Gallus gallus 4_1_CTD domain-containing protein (A0A1D5NXZ5)

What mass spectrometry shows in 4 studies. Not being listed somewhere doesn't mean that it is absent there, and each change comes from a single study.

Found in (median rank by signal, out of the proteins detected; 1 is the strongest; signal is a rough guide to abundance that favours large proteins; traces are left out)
DT40 cells — rank 1100 of 6100 (1 study)
chondrogenic micromass culture — rank 1800 of 5900 (1 study)
bursa of Fabricius (Gallus gallus with Reticuloendotheliosis virus) — rank 3300 of 5600 (1 study)

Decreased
day 6 vs day 1 of chondrogenic culture, in chondrogenic micromass cultures from chicken embryonic limb bud chondroprogenitor cells: 1.9-fold (n=3)

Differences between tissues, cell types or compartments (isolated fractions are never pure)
migrasomes (collagen) vs cell body, in Gallus gallus embryo cells: 2.6-fold higher (n=3)